**Pseudomonas aeruginosa HDOD domain-containing protein (PA14_65470) [A0A0H2ZII2]**

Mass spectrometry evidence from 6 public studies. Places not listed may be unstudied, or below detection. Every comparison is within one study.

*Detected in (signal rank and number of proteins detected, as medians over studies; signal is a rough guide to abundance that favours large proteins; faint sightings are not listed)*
pellicle biofilm: #990 of 1800 (1 study)
cultured cells: #1300 of 2700 (4 studies, 950 to 1500)

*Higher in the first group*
Pseudomonas aeruginosa PA14 liquid cultures; 6 h vs 1 h of growth: 1.6x (n=4)
Pseudomonas aeruginosa PA14 liquid cultures; 10 h vs 1 h of growth: 2.2x (n=4)

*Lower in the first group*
Pseudomonas aeruginosa UCBPP-PA14 cells in MOPS minimal medium; nutrient-replete growth vs 48 h nitrogen starvation: 2.3x (n=4)